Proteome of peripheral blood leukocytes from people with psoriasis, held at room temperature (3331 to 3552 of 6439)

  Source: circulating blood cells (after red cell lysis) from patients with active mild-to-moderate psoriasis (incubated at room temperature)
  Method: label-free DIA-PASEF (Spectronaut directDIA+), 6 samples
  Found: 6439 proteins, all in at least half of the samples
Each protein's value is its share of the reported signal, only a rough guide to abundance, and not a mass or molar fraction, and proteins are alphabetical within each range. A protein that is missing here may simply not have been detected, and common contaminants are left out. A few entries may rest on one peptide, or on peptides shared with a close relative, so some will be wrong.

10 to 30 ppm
  ABI3 (ABI gene family member 3) [Q9P2A4]
  ABRAXAS1 (BRCA1-A complex subunit Abraxas 1) [Q6UWZ7]
  ACSL5 (Long-chain-fatty-acid--CoA ligase 5) [Q9ULC5]
  ACSS2 (Acetyl-coenzyme A synthetase, cytoplasmic) [Q9NR19]
  ADCY7 (Adenylate cyclase type 7) [P51828]
  AFG2A (ATPase family gene 2 protein homolog A) [Q8NB90]
  ALDH1B1 (Aldehyde dehydrogenase X, mitochondrial) [P30837]
  ANAPC4 (Anaphase-promoting complex subunit 4) [Q9UJX5]
  ANKS1A (Ankyrin repeat and SAM domain-containing protein 1A) [Q92625]
  ARB2A (Cotranscriptional regulator ARB2A) [Q8WUF8]
  ARFGAP1 (ADP-ribosylation factor GTPase-activating protein 1) [Q8N6T3]
  ARFGAP2 (ADP-ribosylation factor GTPase-activating protein 2) [Q8N6H7]
  ARFGEF2 (Brefeldin A-inhibited guanine nucleotide-exchange protein 2) [Q9Y6D5]
  ARMH3 (Armadillo-like helical domain-containing protein 3) [Q5T2E6]
  ASCC2 (Activating signal cointegrator 1 complex subunit 2) [Q9H1I8]
  ASDURF (ASNSD1 upstream open reading frame protein) [L0R819]
  ATL2 (Atlastin-2) [Q8NHH9]
  ATP6V1D (V-type proton ATPase subunit D) [Q9Y5K8]
  AVL9 (Late secretory pathway protein AVL9 homolog) [Q8NBF6]
  BABAM1 (BRISC and BRCA1-A complex member 1) [Q9NWV8]
  BCKDHA (2-oxoisovalerate dehydrogenase subunit alpha, mitochondrial) [P12694]
  BCL2L15 (Bcl-2-like protein 15) [Q5TBC7]
  C9 (Complement component C9) [P02748]
  CCDC12 (Coiled-coil domain-containing protein 12) [Q8WUD4]
  CD247 (T-cell surface glycoprotein CD3 zeta chain) [P20963]
  CDKN1B (Cyclin-dependent kinase inhibitor 1B) [P46527]
  CFAP20 (Cilia- and flagella-associated protein 20) [Q9Y6A4]
  CHAMP1 (Chromosome alignment-maintaining phosphoprotein 1) [Q96JM3]
  CHCHD4 (Mitochondrial intermembrane space import and assembly protein 40) [Q8N4Q1]
  CMBL (Carboxymethylenebutenolidase homolog) [Q96DG6]
  CMPK2 (UMP-CMP kinase 2, mitochondrial) [Q5EBM0]
  CMTR1 (Cap-specific mRNA (nucleoside-2'-O-)-methyltransferase 1) [Q8N1G2]
  CNOT9 (CCR4-NOT transcription complex subunit 9) [Q92600]
  CNST (Consortin) [Q6PJW8]
  CPSF1 (Cleavage and polyadenylation specificity factor subunit 1) [Q10570]
  CRAT (Carnitine O-acetyltransferase) [P43155]
  CSGALNACT2 (Chondroitin sulfate N-acetylgalactosaminyltransferase 2) [Q8N6G5]
  CSNK1A1 (Casein kinase I isoform alpha) [P48729]
  CTBP2 (C-terminal-binding protein 2) [P56545]
  CTDP1 (RNA polymerase II subunit A C-terminal domain phosphatase) [Q9Y5B0]
  CTR9 (RNA polymerase-associated protein CTR9 homolog) [Q6PD62]
  CYRIA (CYFIP-related Rac1 interactor A) [Q9H0Q0]
  CYTIP (Cytohesin-interacting protein) [O60759]
  DAPP1 (Dual adapter for phosphotyrosine and 3-phosphotyrosine and 3-phosphoinositide) [Q9UN19]
  DBT (Lipoamide acyltransferase component of branched-chain alpha-keto acid dehydrogenase complex, mitochondrial) [P11182]
  DDAH1 (N(G),N(G)-dimethylarginine dimethylaminohydrolase 1) [O94760]
  DDB2 (DNA damage-binding protein 2) [Q92466]
  DIMT1 (Dimethyladenosine transferase) [Q9UNQ2]
  DNAJA3 (DnaJ homolog subfamily A member 3, mitochondrial) [Q96EY1]
  DNAJB4 (DnaJ homolog subfamily B member 4) [Q9UDY4]
  DNASE1L1 (Deoxyribonuclease-1-like 1) [P49184]
  DYRK1A (Dual specificity tyrosine-phosphorylation-regulated kinase 1A) [Q13627]
  EED (Polycomb protein EED) [O75530]
  ELP1 (Elongator complex protein 1) [O95163]
  EPN1 (Epsin-1) [Q9Y6I3]
  FAF2 (FAS-associated factor 2) [Q96CS3]
  FAM136A (Protein FAM136A) [Q96C01]
  FBXO22 (F-box only protein 22) [Q8NEZ5]
  FLI1 (Fli-1 proto-oncogene, ETS transcription factor) [A0A8V8TM04]
  G3BP2 (Ras GTPase-activating protein-binding protein 2) [Q9UN86]
  GATAD2B (Transcriptional repressor p66-beta) [Q8WXI9]
  GCC1 (GRIP and coiled-coil domain-containing protein 1) [Q96CN9]
  GCC2 (GRIP and coiled-coil domain-containing protein 2) [Q8IWJ2]
  GIGYF2 (GRB10-interacting GYF protein 2) [Q6Y7W6]
  GIMAP7 (GTPase IMAP family member 7) [Q8NHV1]
  GIMAP8 (GTPase IMAP family member 8) [Q8ND71]
  GMFB (Glia maturation factor beta) [P60983]
  GPKOW (G-patch domain and KOW motifs-containing protein) [Q92917]
  GRPEL1 (GrpE protein homolog 1, mitochondrial) [Q9HAV7]
  HIBCH (3-hydroxyisobutyryl-CoA hydrolase, mitochondrial) [Q6NVY1]
  HMBS (Porphobilinogen deaminase) [P08397]
  HSPA14 (Heat shock 70 kDa protein 14) [Q0VDF9]
  HYI (Putative hydroxypyruvate isomerase) [Q5T013]
  ICAM1 (Intercellular adhesion molecule 1) [P05362]
  IDS (Iduronate 2-sulfatase) [P22304]
  IFT25 (Intraflagellar transport protein 25 homolog) [Q9Y547]
  INTS10 (Integrator complex subunit 10) [Q9NVR2]
  INTS6 (Integrator complex subunit 6) [Q9UL03]
  ITGA4 (Integrin alpha-4) [P13612]
  ITPR2 (Inositol 1,4,5-trisphosphate-gated calcium channel ITPR2) [Q14571]
  ITSN1 (Intersectin-1) [Q15811]
  KCNF1 (Voltage-gated potassium channel regulatory subunit KCNF1) [Q9H3M0]
  KCNJ15 (ATP-sensitive inward rectifier potassium channel 15) [Q99712]
  KLC4 (Kinesin light chain 4) [Q9NSK0]
  KMT2B (Histone-lysine N-methyltransferase 2B) [Q9UMN6]
  KRR1 (KRR1 small subunit processome component homolog) [Q13601]
  LANCL2 (LanC-like protein 2) [Q9NS86]
  LENG1 (Leukocyte receptor cluster member 1) [Q96BZ8]
  LGALS8 (Galectin-8) [O00214]
  LMTK2 (Serine/threonine-protein kinase LMTK2) [Q8IWU2]
  LSG1 (Large subunit GTPase 1 homolog) [Q9H089]
  MAP4K4 (non-specific serine/threonine protein kinase) [A0A0D9SEY1]
  MAPK8IP2 (C-Jun-amino-terminal kinase-interacting protein 2) [Q13387]
  MBNL2 (Muscleblind-like protein 2) [Q5VZF2]
  MED18 (Mediator of RNA polymerase II transcription subunit 18) [Q9BUE0]
  METTL3 (N(6)-adenosine-methyltransferase catalytic subunit METTL3) [Q86U44]
  METTL9 (Protein-L-histidine N-pros-methyltransferase) [Q9H1A3]
  MICU1 (Calcium uptake protein 1, mitochondrial) [Q9BPX6]
  MIOS (GATOR2 complex protein MIOS) [Q9NXC5]
  MLPH (Melanophilin) [Q9BV36]
  MMAB (Corrinoid adenosyltransferase MMAB) [Q96EY8]
  MON2 (Protein MON2 homolog) [Q7Z3U7]
  MORF4L1 (Mortality factor 4-like protein 1) [B3KTM8]
  MRPL37 (Large ribosomal subunit protein mL37) [Q9BZE1]
  MRPS23 (Small ribosomal subunit protein mS23) [Q9Y3D9]
  MSL3 (MSL complex subunit 3) [Q8N5Y2]
  MT-ATP8 (ATP synthase F(0) complex subunit 8) [P03928]
  MT-ND1 (NADH-ubiquinone oxidoreductase chain 1) [P03886]
  MTA1 (Metastasis-associated protein MTA1) [Q13330]
  MTMR1 (Phosphatidylinositol-3-phosphate phosphatase MTMR1) [Q13613]
  MVD (Diphosphomevalonate decarboxylase) [P53602]
  MYL4 (Myosin light chain 4) [P12829]
  NCEH1 (Neutral cholesterol ester hydrolase 1) [Q6PIU2]
  NCKIPSD (NCK-interacting protein with SH3 domain) [Q9NZQ3]
  NDRG2 (Protein NDRG2) [Q9UN36]
  NDUFA3 (NADH dehydrogenase [ubiquinone] 1 alpha subcomplex subunit 3) [O95167]
  NDUFB5 (NADH dehydrogenase [ubiquinone] 1 beta subcomplex subunit 5, mitochondrial) [O43674]
  NDUFS8 (NADH dehydrogenase [ubiquinone] iron-sulfur protein 8, mitochondrial) [O00217]
  NEDD9 (Enhancer of filamentation 1) [Q14511]
  NELFB (Negative elongation factor B) [Q8WX92]
  NFAM1 (NFAT activation molecule 1) [Q8NET5]
  NFKB2 (Nuclear factor NF-kappa-B p100 subunit) [Q00653]
  NFYC (Nuclear transcription factor Y subunit gamma) [Q13952]
  NHSL2 (NHS-like protein 2) [Q5HYW2]
  NKIRAS2 (NF-kappa-B inhibitor-interacting Ras-like protein 2) [Q9NYR9]
  NOP2 (28S rRNA (cytosine(4447)-C(5))-methyltransferase) [P46087]
  NUFIP2 (FMR1-interacting protein NUFIP2) [Q7Z417]
  NUP188 (Nucleoporin NUP188) [Q5SRE5]
  NUP35 (Nucleoporin NUP35) [Q8NFH5]
  OARD1 (ADP-ribose glycohydrolase OARD1) [Q9Y530]
  PANK4 (4'-phosphopantetheine phosphatase) [Q9NVE7]
  PARP12 (Protein mono-ADP-ribosyltransferase PARP12) [Q9H0J9]
  PCCB (Propionyl-CoA carboxylase beta chain, mitochondrial) [P05166]
  PGAM5 (Serine/threonine-protein phosphatase PGAM5, mitochondrial) [Q96HS1]
  PHF1 (PHD finger protein 1) [O43189]
  PHF3 (PHD finger protein 3) [Q92576]
  PIGK (GPI-anchor transamidase) [Q92643]
  PLD4 (5'-3' exonuclease PLD4) [Q96BZ4]
  PLEKHF2 (Pleckstrin homology domain-containing family F member 2) [Q9H8W4]
  PLOD3 (Multifunctional procollagen lysine hydroxylase and glycosyltransferase LH3) [O60568]
  POLB (DNA polymerase beta) [P06746]
  POLE3 (DNA polymerase epsilon subunit 3) [Q9NRF9]
  POLR2J/POLR2J2/POLR2J3 (DNA-directed RNA polymerase II subunit RPB11-a) [P52435]
  PPFIA1 (Liprin-alpha-1) [Q13136]
  PPM1H (Protein phosphatase 1H) [Q9ULR3]
  PRKD2 (Protein kinase D2) [M0R346]
  QPCTL (Glutaminyl-peptide cyclotransferase-like protein) [Q9NXS2]
  RAP1GAP2 (Rap1 GTPase-activating protein 2) [Q684P5]
  RBM27 (RNA-binding protein 27) [Q9P2N5]
  RBM42 (RNA-binding protein 42) [Q9BTD8]
  RBMS1 (RNA-binding motif, single-stranded-interacting protein 1) [P29558]
  RBX1 (E3 ubiquitin-protein ligase RBX1) [P62877]
  RCC1 (Regulator of chromosome condensation) [P18754]
  REL (Proto-oncogene c-Rel) [Q04864]
  RFT1 (Man(5)GlcNAc(2)-PP-dolichol translocation protein RFT1) [Q96AA3]
  RILPL2 (RILP-like protein 2) [Q969X0]
  RIMOC1 (RAB7A-interacting MON1-CCZ1 complex subunit 1) [A6NDU8]
  RNF126 (E3 ubiquitin-protein ligase RNF126) [Q9BV68]
  RNF40 (E3 ubiquitin-protein ligase BRE1B) [O75150]
  RPL8 (Large ribosomal subunit protein uL2) [P62917]
  RRP9 (U3 small nucleolar RNA-interacting protein 2) [O43818]
  SCAMP1 (Secretory carrier-associated membrane protein 1) [O15126]
  SCYL1 (N-terminal kinase-like protein) [Q96KG9]
  SERPINA3 (Alpha-1-antichymotrypsin) [P01011]
  SIKE1 (Suppressor of IKBKE 1) [Q9BRV8]
  SKIC2 (Superkiller complex protein 2) [Q15477]
  SMARCA4 (SWI/SNF-related matrix-associated actin-dependent regulator of chromatin subfamily A member 4) [P51532]
  SOS1 (Son of sevenless homolog 1) [Q07889]
  SPATA13 (Spermatogenesis-associated protein 13) [Q96N96]
  SRSF6 (Serine/arginine-rich splicing factor 6) [Q13247]
  SSU72 (RNA polymerase II subunit A C-terminal domain phosphatase SSU72) [Q9NP77]
  STAG1 (Cohesin subunit SA-1) [Q8WVM7]
  STAT2 (Signal transducer and activator of transcription 2) [P52630]
  STEEP1 (STING ER exit protein) [Q9H5V9]
  STK32C (Serine/threonine-protein kinase 32C) [Q86UX6]
  STX10 (Syntaxin-10) [O60499]
  SYNRG (Synergin gamma) [Q9UMZ2]
  TAF9 (Transcription initiation factor TFIID subunit 9) [Q16594]
  TBC1D23 (TBC1 domain family member 23) [Q9NUY8]
  TCEAL5/TCEAL3 (Transcription elongation factor A protein-like 5) [Q5H9L2]
  TECPR2 (Tectonin beta-propeller repeat-containing protein 2) [O15040]
  TFCP2 (Alpha-globin transcription factor CP2) [Q12800]
  THAP12 (52 kDa repressor of the inhibitor of the protein kinase) [O43422]
  THOC1 (THO complex subunit 1) [Q96FV9]
  THOC5 (THO complex subunit 5) [Q13769]
  TIMM44 (Mitochondrial import inner membrane translocase subunit TIM44) [O43615]
  TMCO1 (Calcium load-activated calcium channel) [Q9UM00]
  TMEM126A (Transmembrane protein 126A) [Q9H061]
  TMEM209 (Transmembrane protein 209) [Q96SK2]
  TMEM70 (Transmembrane protein 70, mitochondrial) [Q9BUB7]
  TOR1AIP2 (Torsin-1A-interacting protein 2) [Q8NFQ8]
  TRAPPC11 (Trafficking protein particle complex subunit 11) [Q7Z392]
  TRAPPC6B (Trafficking protein particle complex subunit 6B) [Q86SZ2]
  TRBC2/TRBC1/TRB (T cell receptor beta constant 2) [A0A5B9]
  TRIM33 (E3 ubiquitin-protein ligase TRIM33) [Q9UPN9]
  TRIM58 (E3 ubiquitin-protein ligase TRIM58) [Q8NG06]
  TRIP4 (Activating signal cointegrator 1) [Q15650]
  TRMT10C (tRNA methyltransferase 10 homolog C) [Q7L0Y3]
  TRRAP (Transformation/transcription domain-associated protein) [Q9Y4A5]
  TTC39C (Tetratricopeptide repeat protein 39C) [Q8N584]
  TUBGCP3 (Gamma-tubulin complex component 3) [Q96CW5]
  UBE2E1 (Ubiquitin-conjugating enzyme E2 E1) [P51965]
  UBL3 (Ubiquitin-like protein 3) [O95164]
  UBR2 (E3 ubiquitin-protein ligase UBR2) [Q8IWV8]
  USP10 (Ubiquitin carboxyl-terminal hydrolase 10) [Q14694]
  USP25 (Ubiquitin carboxyl-terminal hydrolase 25) [Q9UHP3]
  USP39 (Ubiquitin carboxyl-terminal hydrolase 39) [Q53GS9]
  VAC14 (Protein VAC14 homolog) [Q08AM6]
  VPS37C (Vacuolar protein sorting-associated protein 37C) [A5D8V6]
  VSTM1 (V-set and transmembrane domain containing 1) [A0A2R8Y636]
  WASH3P/WASH2P (Putative WAS protein family homolog 3) [C4AMC7]
  WDR37 (WD repeat-containing protein 37) [Q9Y2I8]
  WDR70 (WD repeat-containing protein 70) [Q9NW82]
  WDR81 (WD repeat-containing protein 81) [Q562E7]
  XAB2 (Pre-mRNA-splicing factor SYF1) [Q9HCS7]
  YTHDC2 (3'-5' RNA helicase YTHDC2) [Q9H6S0]
  YY1 (Transcriptional repressor protein YY1) [P25490]
  ZBED1 (E3 SUMO-protein ligase ZBED1) [O96006]
  ZFR (Zinc finger RNA-binding protein) [Q96KR1]
  ZFYVE16 (Zinc finger FYVE domain-containing protein 16) [Q7Z3T8]
  ZNF787 (Zinc finger protein 787) [Q6DD87]
  ZRANB2 (Zinc finger Ran-binding domain-containing protein 2) [O95218]